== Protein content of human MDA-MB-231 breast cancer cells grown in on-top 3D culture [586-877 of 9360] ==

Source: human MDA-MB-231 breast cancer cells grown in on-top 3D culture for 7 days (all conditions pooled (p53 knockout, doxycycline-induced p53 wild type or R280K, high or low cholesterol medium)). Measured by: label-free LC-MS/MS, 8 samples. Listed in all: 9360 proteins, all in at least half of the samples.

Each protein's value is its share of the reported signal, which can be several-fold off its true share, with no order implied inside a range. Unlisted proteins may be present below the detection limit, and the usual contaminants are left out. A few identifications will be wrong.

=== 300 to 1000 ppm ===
ABCE1; AGPS; ANXA3; ATP5MG; CD63; CNDP2; CPNE3; DDX6; EIF3M; EMC1; ETFA; EXTL3; FKBP3; GALNT2; H6PD; HLA-DRA; HNRNPH1; LGALS3; LMAN1; MARS1.
NDUFAF2; NUP205; PLOD3; POR; PSMA1; PSMD3; RAB6A; RPL35; RTCB; SARNP; SART3; SET; SFXN1; SLC3A2; SMCHD1; TMED10; TOMM70; TPD52L2; UGGT1.

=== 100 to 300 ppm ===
AARS1; ABCD3; ACACA; ACADM; ADAR; ADGRE5; AFG3L2; AHSA1; AIFM1; AIMP1; AIMP2; AK4; AKR1A1; ALCAM; ALDH1B1; ALDH6A1; ALDH9A1; ALYREF.
AP2A2; AP2M1; AP3D1; API5; APRT; ARF4; ARPC4; ASAH1; ATP2B1; ATP5ME; BASP1; BLVRA; BRIX1; CACYBP; CAPZA1; CARS1; CAST; CAT.
CBR1; CCAR2; CCDC47; CD2AP; CDC37; CDCP1; CLIC4; CLTA; CNOT1; COL18A1; COX6B1; CSDE1; CTNND1; CUL2; CUL4B; CYB5R1; DAP3; DCTN1.
DDX18; DDX24; DDX27; DHX30; DIAPH1; DLAT; DLST; DNM1L; DST; EBNA1BP2; EBP; ECI1; ECI2; ECPAS; EFHD2; EGFR; EHD2; EIF1AX.
EIF3D; EIF3F; EIF3H; EIF3I; EIF4G2; ERGIC1; ETF1; ETFB; FARSB; FBLL1; FKBP4; FMNL1; FTH1; GLO1; GLRX3; GLS; GMPS; GOLGB1.
GOT1; GPX1; GRPEL1; GSN; GSR; GSTM3; HCFC1; HEATR1; HEXA; HIBADH; HLA-A; HLA-DPB1; HMGB2; HNRNPAB; HNRNPH3; HPRT1; HSD17B10; HSPH1.
IDE; IFI16; IKBIP; IPO5; ITGAV; KARS1; LAMP1; LARP1; LDLR; LNPEP; LTA4H; LYAR; MAGOH; MAOA; MAT2A; MBOAT7; MCM2; MCM3.
MCM4; MELTF; MMUT; MRTO4; MT-CO2; MTCH1; MYDGF; MYL1; MYL12B; MYO18A; MYO6; NAA15; NAPA; NDUFS2; NDUFS3; NOLC1; NOP56; NSF.
NT5E; NUDC; NUP153; OCIAD1; P3H1; PABPC4; PAK2; PCK2; PCYOX1; PDCD11; PDLIM5; PDXK; PGLS; PLIN3; PML; PPL; PPP2R5D; PRDX2.
PRPF6; PSMA2; PSMA3; PSMB4; PSMB5; PSMD11; PSMD12; PSMD13; PTGES3; PUF60; PYCR1; PYCR2; RAB10; RAB14; RAD23B; RANBP1; RANGAP1; RBBP7.
RBM12; RCC1; RDX; RNF213; RNPEP; RPA1; RPL10; RPL28; RPL35A; RPL36; RPL38; RPS11; RPS24; SACM1L; SAMHD1; SARS1; SCRIB; SDHB.
SEC31A; SEC61A1; SEC63; SEPTIN7; SERBP1; SLC1A5; SLC25A13; SLC2A1; SLC35B2; SLC39A10; SMARCA5; SMC2; SNRPD1; SNRPGP15; SNU13; SON; SRI; SRM.
SRP68; SRP72; SRPRA; SRRT; SSR1; ST13; STIM1; SURF4; SVIL; SYNE2; SYNGR2; TAPBP; TARDBP; TCERG1; TECR; TES; TIMM50; TINAGL1.
TMED2; TMED5; TMED9; TMEM205; TOMM40; TOP2A; TOR1AIP1; TRIM25; TTLL12; TUBA4B; UBA6; UBE2I; UBE2K; UBE2N; UGP2; USP9X; VPS54; XRN2.
ZC3HAV1.